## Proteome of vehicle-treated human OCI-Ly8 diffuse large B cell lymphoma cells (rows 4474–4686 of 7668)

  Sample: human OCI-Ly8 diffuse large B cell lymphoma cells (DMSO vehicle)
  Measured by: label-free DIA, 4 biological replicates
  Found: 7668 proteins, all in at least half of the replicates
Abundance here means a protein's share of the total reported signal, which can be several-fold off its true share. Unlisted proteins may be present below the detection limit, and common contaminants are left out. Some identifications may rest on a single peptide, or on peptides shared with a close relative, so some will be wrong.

| Gene name | Protein name | Abundance (ppm) | Detected in |
| --- | --- | --- | --- |
| IL19 | Interleukin-19 | 11 | 4/4 |
| MED16 | Mediator of RNA polymerase II transcription subunit 16 | 11 | 4/4 |
| NOTCH2 | Neurogenic locus notch homolog protein 2 | 11 | 4/4 |
| FAM136A | Protein FAM136A | 11 | 4/4 |
| TAPT1 | Transmembrane anterior posterior transformation protein 1 homolog | 11 | 4/4 |
| FGD4/FGD1 | FYVE, RhoGEF and PH domain-containing protein 4 | 11 | 4/4 |
| KANSL3 | KAT8 regulatory NSL complex subunit 3 | 11 | 4/4 |
| MRFAP1 | MORF4 family-associated protein 1 | 11 | 4/4 |
| ARFIP2 | Arfaptin-2 | 11 | 4/4 |
| EXOSC8 | Exosome complex component RRP43 | 11 | 4/4 |
| SETX | Probable helicase senataxin | 11 | 4/4 |
| UHRF2 | E3 ubiquitin-protein ligase UHRF2 | 11 | 4/4 |
| INTS9 | Integrator complex subunit 9 | 11 | 4/4 |
| RBFA | Putative ribosome-binding factor A, mitochondrial | 11 | 4/4 |
| SRR | Serine racemase | 11 | 4/4 |
| TMEM9B | Transmembrane protein 9B | 11 | 4/4 |
| ATP6V0C | V-type proton ATPase 16 kDa proteolipid subunit c | 11 | 4/4 |
| DUS1L | tRNA-dihydrouridine(16/17) synthase [NAD(P)(+)]-like | 11 | 4/4 |
| JADE3 | Protein Jade-3 | 11 | 4/4 |
| JAK3 | Tyrosine-protein kinase JAK3 | 11 | 4/4 |
| TUBB2A | Tubulin beta-2A chain | 11 | 4/4 |
| EMB | Embigin | 11 | 4/4 |
| SEC24A | Protein transport protein Sec24A | 11 | 4/4 |
| GPT2 | Alanine aminotransferase 2 | 11 | 4/4 |
| SREK1 | Splicing regulatory glutamine/lysine-rich protein 1 | 11 | 4/4 |
| GOLIM4 | Golgi integral membrane protein 4 | 11 | 4/4 |
| YJU2 | Splicing factor YJU2 | 11 | 4/4 |
| CRELD2 | Protein disulfide isomerase CRELD2 | 11 | 4/4 |
| RAD51AP1 | RAD51-associated protein 1 | 11 | 4/4 |
| TADA3 | Transcriptional adapter 3 | 11 | 4/4 |
| PPFIA1 | Liprin-alpha-1 | 11 | 4/4 |
| ERCC3 | General transcription and DNA repair factor IIH helicase/translocase subunit XPB | 11 | 4/4 |
| SPECC1 | Cytospin-B | 11 | 4/4 |
| NSMCE2 | E3 SUMO-protein ligase NSE2 | 11 | 4/4 |
| PLS1 | Plastin-1 | 11 | 4/4 |
| RUNX1 | Runt-related transcription factor 1 | 11 | 4/4 |
| ARL14EP | ARL14 effector protein | 11 | 4/4 |
| SRGAP2 | SLIT-ROBO Rho GTPase-activating protein 2 | 11 | 4/4 |
| GCFC2 | Intron Large complex component GCFC2 | 11 | 4/4 |
| MPRIP | Myosin phosphatase Rho-interacting protein | 11 | 4/4 |
| WDR37 | WD repeat-containing protein 37 | 11 | 4/4 |
| PISD | Phosphatidylserine decarboxylase proenzyme, mitochondrial | 11 | 4/4 |
| ATP2A1 | Sarcoplasmic/endoplasmic reticulum calcium ATPase 1 | 11 | 2/4 |
| SCAF1 | Splicing factor, arginine/serine-rich 19 | 11 | 4/4 |
| NGLY1 | Peptide-N(4)-(N-acetyl-beta-glucosaminyl)asparagine amidase | 11 | 4/4 |
| CEPT1 | Choline/ethanolaminephosphotransferase 1 | 11 | 4/4 |
| ZFC3H1 | Zinc finger C3H1 domain-containing protein | 11 | 4/4 |
| CHCHD7 | Coiled-coil-helix-coiled-coil-helix domain-containing protein 7 | 11 | 4/4 |
| RMND5A | E3 ubiquitin-protein transferase RMND5A | 11 | 4/4 |
| COG1 | Conserved oligomeric Golgi complex subunit 1 | 11 | 4/4 |
| TRMT2A | tRNA (uracil-5-)-methyltransferase homolog A | 11 | 4/4 |
| HIKESHI | Protein Hikeshi | 11 | 4/4 |
| PRDM15 | PR domain zinc finger protein 15 | 11 | 4/4 |
| RABAC1 | Prenylated Rab acceptor protein 1 | 11 | 4/4 |
| SAPCD2 | Suppressor APC domain-containing protein 2 | 11 | 4/4 |
| SCLT1 | Sodium channel and clathrin linker 1 | 11 | 4/4 |
| CYP20A1 | Cytochrome P450 20A1 | 11 | 4/4 |
| ARID4B | AT-rich interactive domain-containing protein 4B | 11 | 4/4 |
| PLD3 | 5'-3' exonuclease PLD3 | 11 | 4/4 |
| CENPH | Centromere protein H | 11 | 4/4 |
| IRAK4 | Interleukin-1 receptor-associated kinase 4 | 11 | 4/4 |
| FDX2 | Ferredoxin-2, mitochondrial | 11 | 4/4 |
| CDC34 | Ubiquitin-conjugating enzyme E2 R1 | 11 | 4/4 |
| ABRACL | Costars family protein ABRACL | 11 | 4/4 |
| INO80E | INO80 complex subunit E | 11 | 4/4 |
| PLEK | Pleckstrin | 11 | 4/4 |
| QSOX1 | Sulfhydryl oxidase 1 | 11 | 4/4 |
| FCF1 | rRNA-processing protein FCF1 homolog | 11 | 4/4 |
| POGLUT1 | Protein O-glucosyltransferase 1 | 11 | 4/4 |
| TUBGCP5 | Gamma-tubulin complex component 5 | 11 | 4/4 |
| GRK6 | G protein-coupled receptor kinase 6 | 11 | 4/4 |
| DDX11L8 | Putative ATP-dependent DNA helicase DDX11-like protein 8 | 11 | 4/4 |
| SPATS2 | Spermatogenesis-associated serine-rich protein 2 | 11 | 4/4 |
| DGUOK | Deoxyguanosine kinase, mitochondrial | 11 | 4/4 |
| CAMK1D | Calcium/calmodulin-dependent protein kinase type 1D | 11 | 4/4 |
| CDIPT | CDP-diacylglycerol--inositol 3-phosphatidyltransferase | 11 | 4/4 |
| MT-CO1 | Cytochrome c oxidase subunit 1 | 11 | 4/4 |
| TXNL4A | Thioredoxin-like protein 4A | 11 | 4/4 |
| TBC1D23 | TBC1 domain family member 23 | 11 | 4/4 |
| TRANK1 | TPR and ankyrin repeat-containing protein 1 | 11 | 4/4 |
| MTERF1 | Transcription termination factor 1, mitochondrial | 11 | 4/4 |
| WDCP | WD repeat and coiled-coil-containing protein | 11 | 4/4 |
| VPS50 | Syndetin | 11 | 4/4 |
| EIF2AK4 | eIF-2-alpha kinase GCN2 | 11 | 4/4 |
| TMEM256 | Transmembrane protein 256 | 11 | 4/4 |
| MICALL1 | MICAL-like protein 1 | 11 | 4/4 |
| ISCA1 | Iron-sulfur cluster assembly 1 homolog, mitochondrial | 11 | 4/4 |
| MLYCD | Malonyl-CoA decarboxylase, mitochondrial | 11 | 4/4 |
| ZCRB1 | Zinc finger CCHC-type and RNA-binding motif-containing protein 1 | 11 | 4/4 |
| RRM2B | Ribonucleoside-diphosphate reductase subunit M2 B | 11 | 4/4 |
| ORC4 | Origin recognition complex subunit 4 | 11 | 4/4 |
| NDUFS4 | NADH dehydrogenase [ubiquinone] iron-sulfur protein 4, mitochondrial | 11 | 4/4 |
| RETSAT | All-trans-retinol 13,14-reductase | 11 | 4/4 |
| NIN | Ninein | 11 | 4/4 |
| MPDU1 | Mannose-P-dolichol utilization defect 1 protein | 11 | 4/4 |
| TUBE1 | Tubulin epsilon chain | 11 | 4/4 |
| QSER1 | Glutamine and serine-rich protein 1 | 11 | 4/4 |
| ATF7 | Cyclic AMP-dependent transcription factor ATF-7 | 11 | 4/4 |
| ABRAXAS2 | BRISC complex subunit Abraxas 2 | 11 | 4/4 |
| CHMP6 | Charged multivesicular body protein 6 | 11 | 4/4 |
| EEF2K | Eukaryotic elongation factor 2 kinase | 11 | 4/4 |
| TSC2 | Tuberin | 10 | 4/4 |
| PRDM10 | PR domain zinc finger protein 10 | 10 | 4/4 |
| VPS37A | Vacuolar protein sorting-associated protein 37A | 10 | 4/4 |
| TGIF2 | Homeobox protein TGIF2 | 10 | 4/4 |
| FUNDC1 | FUN14 domain-containing protein 1 | 10 | 4/4 |
| NEPRO | Nucleolus and neural progenitor protein | 10 | 4/4 |
| MAN2A1 | Alpha-mannosidase 2 | 10 | 4/4 |
| IL1RAP | Interleukin-1 receptor accessory protein | 10 | 4/4 |
| CUEDC2 | CUE domain-containing protein 2 | 10 | 4/4 |
| SGF29 | SAGA-associated factor 29 | 10 | 4/4 |
| LETMD1 | LETM1 domain-containing protein 1 | 10 | 4/4 |
| HEXA | Beta-hexosaminidase subunit alpha | 10 | 4/4 |
| TOMM7 | Mitochondrial import receptor subunit TOM7 homolog | 10 | 4/4 |
| SLC9A7 | Sodium/hydrogen exchanger 7 | 10 | 4/4 |
| MADD | MAP kinase-activating death domain protein | 10 | 4/4 |
| LCK/FYN/YES1/… | Tyrosine-protein kinase Lck | 10 | 4/4 |
| PTDSS2 | Phosphatidylserine synthase 2 | 10 | 4/4 |
| PHF10 | PHD finger protein 10 | 10 | 4/4 |
| YIF1B | Protein YIF1B | 10 | 4/4 |
| UNC119B | Protein unc-119 homolog B | 10 | 4/4 |
| SIL1 | Nucleotide exchange factor SIL1 | 10 | 4/4 |
| ITPRID2 | Protein ITPRID2 | 10 | 4/4 |
| EFL1 | Elongation factor-like GTPase 1 | 10 | 4/4 |
| STRN4/STRN3 | Striatin-4 | 10 | 4/4 |
| RELCH | RAB11-binding protein RELCH | 10 | 4/4 |
| MMACHC | Cyanocobalamin reductase / alkylcobalamin dealkylase | 10 | 4/4 |
| KDM4C | Lysine-specific demethylase 4C | 10 | 4/4 |
| PLEKHA3 | Pleckstrin homology domain-containing family A member 3 | 10 | 3/4 |
| CTDSPL2 | CTD small phosphatase-like protein 2 | 10 | 4/4 |
| SELENOK | Selenoprotein K | 10 | 4/4 |
| ANKRD52 | Serine/threonine-protein phosphatase 6 regulatory ankyrin repeat subunit C | 10 | 4/4 |
| GPATCH8 | G patch domain-containing protein 8 | 10 | 4/4 |
| CCND3 | G1/S-specific cyclin-D3 | 10 | 4/4 |
| HDAC6 | Protein deacetylase HDAC6 | 10 | 4/4 |
| METTL2B | tRNA N(3)-cytidine methyltransferase METTL2B | 10 | 4/4 |
| TEX30 | Testis-expressed protein 30 | 10 | 4/4 |
| MRPL32 | Large ribosomal subunit protein bL32m | 10 | 4/4 |
| CLMN | Calmin | 10 | 4/4 |
| EIF4ENIF1 | Eukaryotic translation initiation factor 4E transporter | 10 | 4/4 |
| ZMIZ2/ZMIZ1 | Zinc finger MIZ domain-containing protein 2 | 10 | 4/4 |
| UTRN | Utrophin | 10 | 4/4 |
| CEACAM1 | Cell adhesion molecule CEACAM1 | 10 | 4/4 |
| PPP1R16B | Protein phosphatase 1 regulatory inhibitor subunit 16B | 10 | 4/4 |
| PEX6 | Peroxisomal ATPase PEX6 | 10 | 4/4 |
| USF2 | Upstream stimulatory factor 2 | 10 | 4/4 |
| UBXN4 | UBX domain-containing protein 4 | 10 | 4/4 |
| ACOX3 | Peroxisomal acyl-coenzyme A oxidase 3 | 10 | 4/4 |
| DYRK1A/DYRK2/DYRK1B | Dual specificity tyrosine-phosphorylation-regulated kinase 1A | 10 | 4/4 |
| SLC25A17 | Peroxisomal membrane protein PMP34 | 10 | 4/4 |
| POLE4 | DNA polymerase epsilon subunit 4 | 10 | 4/4 |
| NCKIPSD | NCK-interacting protein with SH3 domain | 10 | 4/4 |
| ZNHIT6 | Box C/D snoRNA protein 1 | 10 | 4/4 |
| MILR1 | Allergin-1 | 10 | 4/4 |
| ALOX5 | Polyunsaturated fatty acid 5-lipoxygenase | 10 | 4/4 |
| GOLGA7 | Golgin subfamily A member 7 | 10 | 4/4 |
| ZNF330 | Zinc finger protein 330 | 10 | 4/4 |
| ABCC11 | ATP-binding cassette sub-family C member 11 | 10 | 3/4 |
| MTRF1 | Peptide chain release factor 1, mitochondrial | 10 | 4/4 |
| SLC31A1 | High affinity copper uptake protein 1 | 10 | 4/4 |
| METTL14 | N(6)-adenosine-methyltransferase non-catalytic subunit METTL14 | 10 | 4/4 |
| TMEM259 | Membralin | 10 | 4/4 |
| ZNFX1 | NFX1-type zinc finger-containing protein 1 | 10 | 4/4 |
| PPP2CB | Serine/threonine-protein phosphatase 2A catalytic subunit beta isoform | 10 | 4/4 |
| EML2 | Echinoderm microtubule-associated protein-like 2 | 10 | 4/4 |
| HPS3 | BLOC-2 complex member HPS3 | 10 | 4/4 |
| GAPT | Protein GAPT | 10 | 4/4 |
| PARP12 | Protein mono-ADP-ribosyltransferase PARP12 | 10 | 4/4 |
| USE1 | Vesicle transport protein USE1 | 10 | 4/4 |
| ZBTB11 | Zinc finger and BTB domain-containing protein 11 | 10 | 4/4 |
| PPP6R2 | Serine/threonine-protein phosphatase 6 regulatory subunit 2 | 10 | 4/4 |
| SHKBP1 | SH3KBP1-binding protein 1 | 10 | 4/4 |
| KRIT1 | Krev interaction trapped protein 1 | 9.9 | 4/4 |
| TXNIP | Thioredoxin-interacting protein | 9.9 | 4/4 |
| OBI1 | ORC ubiquitin ligase 1 | 9.9 | 4/4 |
| CD46 | Membrane cofactor protein | 9.9 | 4/4 |
| FBXO5 | F-box only protein 5 | 9.9 | 4/4 |
| DNAJC1 | DnaJ homolog subfamily C member 1 | 9.9 | 4/4 |
| ERBIN | Erbin | 9.9 | 4/4 |
| VRK3 | Serine/threonine-protein kinase VRK3 | 9.9 | 4/4 |
| GLB1 | Beta-galactosidase | 9.9 | 4/4 |
| UGCG | Ceramide glucosyltransferase | 9.9 | 4/4 |
| SLAIN2 | SLAIN motif-containing protein 2 | 9.9 | 4/4 |
| MRGBP | MRG/MORF4L-binding protein | 9.9 | 4/4 |
| GPR107 | Protein GPR107 | 9.9 | 4/4 |
| CDC7 | Cell division cycle 7-related protein kinase | 9.9 | 4/4 |
| GCAT | 2-amino-3-ketobutyrate coenzyme A ligase, mitochondrial | 9.9 | 4/4 |
| PITPNC1 | Cytoplasmic phosphatidylinositol transfer protein 1 | 9.9 | 4/4 |
| METTL26 | Methyltransferase-like 26 | 9.9 | 4/4 |
| GTF2H4 | General transcription factor IIH subunit 4 | 9.9 | 4/4 |
| NFKBIA | NF-kappa-B inhibitor alpha | 9.9 | 4/4 |
| ZFP36L2 | mRNA decay activator protein ZFP36L2 | 9.8 | 4/4 |
| NFRKB | Nuclear factor related to kappa-B-binding protein | 9.8 | 4/4 |
| COX18 | Cytochrome c oxidase assembly protein COX18, mitochondrial | 9.8 | 4/4 |
| BRF1 | Transcription factor IIIB 90 kDa subunit | 9.8 | 4/4 |
| ING4 | Inhibitor of growth protein 4 | 9.8 | 3/4 |
| GTPBP3 | 5-taurinomethyluridine-[tRNA] synthase subunit GTPB3, mitochondrial | 9.8 | 4/4 |
| PCGF6 | Polycomb group RING finger protein 6 | 9.8 | 4/4 |
| PTPN9 | Tyrosine-protein phosphatase non-receptor type 9 | 9.8 | 4/4 |
| SLC27A4 | Long-chain fatty acid transport protein 4 | 9.8 | 4/4 |
| SMG9 | Nonsense-mediated mRNA decay factor SMG9 | 9.8 | 4/4 |
| RASA2 | Ras GTPase-activating protein 2 | 9.8 | 4/4 |
| ENDOG | Endonuclease G, mitochondrial | 9.8 | 4/4 |
| MLF2 | Myeloid leukemia factor 2 | 9.8 | 4/4 |
| ETFDH | Electron transfer flavoprotein-ubiquinone oxidoreductase, mitochondrial | 9.8 | 4/4 |
| ALG13 | UDP-N-acetylglucosamine transferase subunit ALG13 | 9.8 | 4/4 |
| ACTR5 | Actin-related protein 5 | 9.8 | 4/4 |
| INTS12 | Integrator complex subunit 12 | 9.8 | 4/4 |
| DOCK7 | Dedicator of cytokinesis protein 7 | 9.8 | 4/4 |
| RBMS1 | RNA-binding motif, single-stranded-interacting protein 1 | 9.7 | 4/4 |
| EAF1 | ELL-associated factor 1 | 9.7 | 4/4 |
| MTG1 | Mitochondrial ribosome-associated GTPase 1 | 9.7 | 4/4 |
| RABGAP1 | Rab GTPase-activating protein 1 | 9.7 | 4/4 |